## Protein composition of human matrix kidney stones

Matrix stones are a rare, soft type of kidney stone made mostly of organic material rather than crystalline mineral. They are often linked to urinary infection and inflammation. Here, matrix stones removed from patients were ground and extracted with guanidine and EDTA. The extracted proteins were digested with trypsin and identified by liquid chromatography–tandem mass spectrometry.

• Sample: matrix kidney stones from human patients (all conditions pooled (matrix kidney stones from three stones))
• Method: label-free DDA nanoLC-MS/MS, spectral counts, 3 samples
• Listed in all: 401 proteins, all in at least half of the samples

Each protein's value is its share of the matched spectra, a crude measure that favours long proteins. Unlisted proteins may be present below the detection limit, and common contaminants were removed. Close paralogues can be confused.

S100A9: 9.6%; S100A8: 5.9%; HBB: 4.3%; HBA1: 4.1%; MPO: 3.9%; LTF: 2.7%; FGA: 1.8%; CTSG: 1.5%; ALB: 1.5%; GAPDH: 1.2%; Immunoglobulin alpha-2 heavy chain (P0DOX2): 1.2%; H4C1: 1.1%; FGG: 1.1%; BPI: 0.93%; H2AC20/H2AC18: 0.91%; S100A12: 0.89%; KRT19: 0.87%; C3: 0.84%; AZU1: 0.82%; UMOD: 0.74%, found in 2 of 3; MYH9: 0.74%; Immunoglobulin gamma-1 heavy chain (P0DOX5): 0.7%; VIM: 0.69%; Immunoglobulin kappa light chain (P0DOX7): 0.67%; ELANE: 0.66%; H3C1/H3C15: 0.65%.
CA1: 0.58%; APOA1: 0.57%; FGB: 0.57%; PKM: 0.55%; PLEC: 0.53%; FLNA: 0.51%, found in 2 of 3; APOB: 0.5%; EEF1A1/EEF1A1P5: 0.48%; TKT: 0.48%; KRT8: 0.47%; APOD: 0.46%, found in 2 of 3; LMNA: 0.46%; HSPA1A/HSPA1B: 0.46%; HNRNPM: 0.43%; GSN: 0.43%; FN1: 0.43%; HSPA5: 0.42%; ENO1: 0.42%; PFN1: 0.41%; PRTN3: 0.38%, found in 2 of 3; IGHA1: 0.38%; RNASE3: 0.38%; PGK1: 0.38%, found in 2 of 3; ATP5F1B: 0.38%; COL6A3: 0.36%; HSPA8: 0.36%.
TUBB: 0.35%; HSPD1: 0.34%; PRDX2: 0.34%; IGHG2: 0.34%; ALDOA: 0.34%; STOM: 0.33%; ANXA1: 0.33%; LYZ: 0.31%; ANXA2: 0.31%; IGHM: 0.31%; ANXA3: 0.29%; PDIA3: 0.29%; PPIA: 0.29%; HP: 0.28%; PIGR: 0.28%, found in 2 of 3; IGLC2/IGLC3: 0.28%; HBD: 0.27%; MSN: 0.24%; ATP5F1A: 0.24%; TF: 0.22%; CAT: 0.22%; HSP90B1: 0.22%, found in 2 of 3; TUBA1B/TUBA1A: 0.22%; TLN1: 0.22%; IGKV1-27: 0.21%; ITGAM: 0.21%, found in 2 of 3.
CFL1: 0.21%; VTN: 0.2%; AHSG: 0.2%; HSPB1: 0.2%, found in 2 of 3; SFN: 0.2%; EPX: 0.19%, found in 2 of 3; P4HB: 0.19%; CBR1: 0.19%, found in 2 of 3; DEFA1: 0.19%; IGKV3-20: 0.18%; GSTA1: 0.18%, found in 2 of 3; APCS: 0.18%, found in 2 of 3; SERPINA1: 0.17%; PLG: 0.17%; ANXA4: 0.17%; HSP90AA1: 0.17%; MNDA: 0.17%; ASAH1: 0.17%, found in 2 of 3; HMGB1: 0.17%; CAMP: 0.17%; F2: 0.17%; HNRNPA2B1: 0.16%, found in 2 of 3; CORO1A: 0.16%; MDH2: 0.16%; APOA4: 0.16%; TAGLN2: 0.16%, found in 2 of 3.
ANXA11: 0.16%; PRDX1: 0.15%; MYL6: 0.15%; HNRNPU: 0.15%; ORM1: 0.15%; EEF2: 0.14%, found in 2 of 3; VCL: 0.14%; NME2: 0.14%; ANXA6: 0.14%; GAPDHS: 0.14%, found in 2 of 3; HNRNPK: 0.14%; RPS19: 0.13%, found in 2 of 3; A2M: 0.13%, found in 2 of 3; APOA2: 0.13%; AMBP: 0.13%; PGD: 0.13%, found in 2 of 3; PHB1: 0.13%, found in 2 of 3; GPI: 0.13%, found in 2 of 3; TPM4: 0.12%; A1BG: 0.12%; HSPE1: 0.12%; SFPQ: 0.12%, found in 2 of 3; NPM1: 0.12%; TALDO1: 0.12%; Immunoglobulin lambda-1 light chain (P0DOX8): 0.12%; S100P: 0.12%, found in 2 of 3.
PROZ: 0.12%, found in 2 of 3; VCP: 0.11%, found in 2 of 3; ACTN1: 0.11%; C9: 0.11%; PGAM1: 0.11%; S100A6: 0.11%; CA2: 0.11%; RPL3: 0.11%, found in 2 of 3; NAMPT: 0.11%, found in 2 of 3; LCP1: 0.11%; HPX: 0.11%; RAB11A/RAB11B: 0.11%; SERPINB1: 0.11%; LDHA: 0.11%; MACROH2A1: 0.11%; CLU: 0.1%; ARHGDIB: 0.1%; TPI1: 0.1%, found in 2 of 3; ITIH4: 0.1%; LCN2: 0.1%, found in 2 of 3; CTSD: 0.1%, found in 2 of 3; IGKV3D-11/IGKV3-11: 0.1%; UBA1: 0.099%, found in 2 of 3; ACTR3: 0.098%, found in 2 of 3; GCA: 0.098%; PHB2: 0.097%, found in 2 of 3.
RPS16: 0.097%, found in 2 of 3; IQGAP1: 0.096%; PRDX6: 0.096%; H1-5: 0.096%, found in 2 of 3; HSPG2: 0.095%; KRT18: 0.095%, found in 2 of 3; PPIB: 0.095%, found in 2 of 3; ATP5PO: 0.094%; RPL4: 0.091%, found in 2 of 3; HSP90AB1: 0.089%; NCL: 0.087%, found in 2 of 3; KNG1: 0.086%, found in 2 of 3; CEACAM8: 0.086%; UBB/UBC/RPS27A/…: 0.086%; CSTB: 0.085%; COL6A1: 0.085%; IGKV3-15: 0.084%; EIF5A: 0.084%, found in 2 of 3; XRCC6: 0.084%, found in 2 of 3; CAPZB: 0.083%; TMSB4X: 0.083%, found in 2 of 3; COX5B: 0.082%, found in 2 of 3; LUM: 0.082%, found in 2 of 3; APOE: 0.081%, found in 2 of 3; PLBD1: 0.081%, found in 2 of 3; GSTP1: 0.079%, found in 2 of 3.
LGALS3: 0.078%; RPL7A: 0.078%, found in 2 of 3; RAN: 0.078%, found in 2 of 3; ANXA5: 0.078%, found in 2 of 3; PCBP1: 0.078%, found in 2 of 3; PROS1: 0.078%; IGKV1-39/IGKV1-17/IGKV1D-16/…: 0.076%; CP: 0.076%; S100A11: 0.076%; ACTN4: 0.075%; AHNAK: 0.075%, found in 2 of 3; ERP29: 0.074%, found in 2 of 3; NONO: 0.074%, found in 2 of 3; LMNB1: 0.071%, found in 2 of 3; BLVRB: 0.069%, found in 2 of 3; CALR: 0.068%; MMP9: 0.068%, found in 2 of 3; PDIA6: 0.068%, found in 2 of 3; COX5A: 0.068%, found in 2 of 3; PGLYRP1: 0.068%, found in 2 of 3; TUBB4B: 0.065%; RBM14: 0.065%, found in 2 of 3; SERPINH1: 0.065%, found in 2 of 3; ACO2: 0.065%, found in 2 of 3; C1QC: 0.065%; RETN: 0.064%, found in 2 of 3.
GDI2: 0.064%, found in 2 of 3; GANAB: 0.062%, found in 2 of 3; HSPA9: 0.062%, found in 2 of 3; HNRNPR: 0.061%, found in 2 of 3; VAT1: 0.061%, found in 2 of 3; HNRNPC: 0.06%; VASP: 0.06%, found in 2 of 3; SCP2: 0.06%, found in 2 of 3; PRKCSH: 0.06%, found in 2 of 3; HMGB2: 0.059%, found in 2 of 3; RPS11: 0.059%, found in 2 of 3; SERPIND1: 0.058%, found in 2 of 3; GC: 0.058%; IGLV3-21: 0.057%; PRDX5: 0.056%; WDR1: 0.056%; HADHA: 0.055%, found in 2 of 3; ATP6V1A: 0.055%, found in 2 of 3; LGALS1: 0.054%; CAPG: 0.053%; C5: 0.052%, found in 2 of 3; PADI4: 0.052%, found in 2 of 3; RPL24: 0.052%, found in 2 of 3; CCT3: 0.052%, found in 2 of 3; EZR: 0.052%, found in 2 of 3; ITGB2: 0.051%, found in 2 of 3.
IGKV1-37/IGKV1D-37: 0.051%, found in 2 of 3; BST1: 0.051%, found in 2 of 3; LDHB: 0.051%; BGN: 0.05%; DECR1: 0.049%, found in 2 of 3; RPL6: 0.049%, found in 2 of 3; TPP1: 0.049%; IGLV1-47: 0.049%; CHI3L1: 0.048%, found in 2 of 3; LAMP1: 0.048%, found in 2 of 3; SLC25A5: 0.047%; ST13: 0.047%, found in 2 of 3; SPTA1: 0.047%; GNA12/GNA13: 0.046%; CAP1: 0.046%; HBG2: 0.046%; ACTR2: 0.046%, found in 2 of 3; RPS18: 0.046%, found in 2 of 3; RPL22: 0.045%; ARPC1B: 0.045%, found in 2 of 3; PSMA1: 0.045%, found in 2 of 3; QPCT: 0.045%, found in 2 of 3; PSMA6: 0.044%; TUFM: 0.043%, found in 2 of 3; ACLY: 0.043%, found in 2 of 3; ARPC5: 0.043%.
GSTM2: 0.043%, found in 2 of 3; ITIH2: 0.043%; CLIC1: 0.042%, found in 2 of 3; CYCS: 0.042%, found in 2 of 3; HRG: 0.042%; COL14A1: 0.042%; RPL26: 0.041%, found in 2 of 3; PDCD6IP: 0.041%, found in 2 of 3; UQCRC2: 0.041%, found in 2 of 3; SERPINF1: 0.04%, found in 2 of 3; SDCBP: 0.04%, found in 2 of 3; YWHAZ: 0.04%; SRSF7: 0.039%, found in 2 of 3; ECH1: 0.039%, found in 2 of 3; SERPINA3: 0.038%, found in 2 of 3; EMILIN1: 0.038%, found in 2 of 3; TTR: 0.038%, found in 2 of 3; RPS23: 0.038%, found in 2 of 3; IGHV3-33/IGHV3-30-3: 0.037%, found in 2 of 3; DCN: 0.037%; IGLV7-46/IGLV7-43: 0.036%; DLD: 0.036%, found in 2 of 3; HNRNPH3: 0.036%, found in 2 of 3; SQOR: 0.035%, found in 2 of 3; ARHGDIA: 0.035%, found in 2 of 3; PLIN3: 0.035%, found in 2 of 3.
PDIA4: 0.035%, found in 2 of 3; COX6C: 0.035%, found in 2 of 3; RPS13: 0.035%, found in 2 of 3; CHMP1B: 0.035%, found in 2 of 3; MYO1F: 0.034%, found in 2 of 3; LMNB2: 0.034%, found in 2 of 3; CCT8: 0.034%, found in 2 of 3; RPS9: 0.033%, found in 2 of 3; RPS7: 0.033%, found in 2 of 3; SLC4A1: 0.033%; CDA: 0.032%, found in 2 of 3; HNRNPH1: 0.032%, found in 2 of 3; Immunoglobulin delta heavy chain (P0DOX3): 0.032%, found in 2 of 3; S100A4: 0.032%; RAB33B: 0.031%, found in 2 of 3; AK2: 0.031%, found in 2 of 3; GSTO1: 0.031%, found in 2 of 3; LMAN2: 0.031%, found in 2 of 3; MYL12B/MYL12A: 0.03%, found in 2 of 3; MDH1: 0.03%, found in 2 of 3; ARPC2: 0.03%, found in 2 of 3; HNRNPA3: 0.03%, found in 2 of 3; THBS1: 0.03%, found in 2 of 3; COX7A2: 0.03%, found in 2 of 3; DCXR: 0.029%, found in 2 of 3; VDAC2: 0.029%, found in 2 of 3.
G6PD: 0.029%, found in 2 of 3; COL1A2: 0.028%; ARPC4: 0.028%; PSMA7: 0.028%; RPN1: 0.028%, found in 2 of 3; PHGDH: 0.028%, found in 2 of 3; IGKC: 0.027%, found in 2 of 3; IGKV4-1: 0.027%, found in 2 of 3; ATP6V1B2: 0.027%, found in 2 of 3; FLOT1: 0.027%, found in 2 of 3; SLC25A11: 0.026%, found in 2 of 3; TXN: 0.026%, found in 2 of 3; RPLP0: 0.026%, found in 2 of 3; HADH: 0.026%, found in 2 of 3; UBE2N: 0.026%, found in 2 of 3; NNT: 0.026%, found in 2 of 3; CAPZA1: 0.026%, found in 2 of 3; SRSF3: 0.026%, found in 2 of 3; IMPDH2: 0.026%, found in 2 of 3; PCBP2: 0.026%, found in 2 of 3; UQCRFS1P1/UQCRFS1: 0.026%, found in 2 of 3; APOH: 0.025%, found in 2 of 3; RAP1B/RAP1A: 0.025%; SEPTIN7: 0.025%, found in 2 of 3; SRSF6: 0.025%, found in 2 of 3; HADHB: 0.025%, found in 2 of 3.
PSMB6: 0.025%, found in 2 of 3; DDX39A/DDX39B: 0.025%, found in 2 of 3; ARPC3: 0.025%, found in 2 of 3; HNRNPD: 0.025%, found in 2 of 3; APOC3: 0.025%, found in 2 of 3; MVP: 0.025%, found in 2 of 3; IGKV2-28/IGKV2-40/IGKV2D-40/…: 0.024%, found in 2 of 3; FERMT3: 0.024%, found in 2 of 3; CEACAM6: 0.024%, found in 2 of 3; H1-0: 0.023%, found in 2 of 3; EEF1G: 0.023%, found in 2 of 3; CHMP2A: 0.023%, found in 2 of 3; TXNDC5: 0.023%, found in 2 of 3; EFHD2: 0.022%, found in 2 of 3; CCT6A: 0.021%, found in 2 of 3; DPYSL2: 0.021%, found in 2 of 3; CNPY2: 0.021%, found in 2 of 3; SON: 0.021%, found in 2 of 3; COL1A1: 0.02%, found in 2 of 3; IGHV3-49: 0.02%, found in 2 of 3; CNDP2: 0.02%, found in 2 of 3; PTGR1: 0.02%, found in 2 of 3; TMOD3: 0.02%, found in 2 of 3; SND1: 0.02%, found in 2 of 3; FARSB: 0.02%, found in 2 of 3; PGLS: 0.019%.
C8G: 0.019%; H1-4: 0.019%, found in 2 of 3; H1-2: 0.019%, found in 2 of 3; PSMA5: 0.019%, found in 2 of 3; ACTG1: 0.019%, found in 2 of 3; ITIH1: 0.017%, found in 2 of 3; EIF3B: 0.017%, found in 2 of 3; WARS1: 0.017%, found in 2 of 3; DBNL: 0.017%, found in 2 of 3; COL6A2: 0.017%, found in 2 of 3; CAPRIN1: 0.017%, found in 2 of 3; H1-10: 0.017%, found in 2 of 3; CACYBP: 0.017%, found in 2 of 3; ACAT1: 0.017%, found in 2 of 3; UGP2: 0.017%, found in 2 of 3; HYOU1: 0.017%, found in 2 of 3; CAPN1: 0.016%, found in 2 of 3; SDHB: 0.016%, found in 2 of 3; APRT: 0.016%, found in 2 of 3; RPN2: 0.016%, found in 2 of 3; YWHAB: 0.016%, found in 2 of 3; VPS4B: 0.016%, found in 2 of 3; H2AC21: 0.016%, found in 2 of 3; VDAC1: 0.015%; LAMP2: 0.015%; ARG1: 0.014%, found in 2 of 3.
PYGL: 0.014%, found in 2 of 3; SRI: 0.014%, found in 2 of 3; GNB2: 0.014%, found in 2 of 3; C8B: 0.012%, found in 2 of 3; PFDN1: 0.012%, found in 2 of 3; YWHAH: 0.012%, found in 2 of 3; COTL1: 0.012%, found in 2 of 3; FKBP1A: 0.012%, found in 2 of 3; ARHGAP1: 0.011%, found in 2 of 3; ACADVL: 0.011%, found in 2 of 3; ANP32B: 0.011%, found in 2 of 3.

Many of the most abundant proteins come from neutrophils: the calprotectin subunits S100-A8 and S100-A9, myeloperoxidase, lactotransferrin, cathepsin G, azurocidin, neutrophil elastase and bactericidal permeability-increasing protein, together with core histones. This mix fits trapped immune cells and possibly neutrophil extracellular traps. Haemoglobin, albumin, fibrinogen and immunoglobulins show that blood and plasma are also caught in the stone, and uromodulin reflects contact with urine. Values are each protein's share of the total spectral abundance in the sample, not absolute amounts.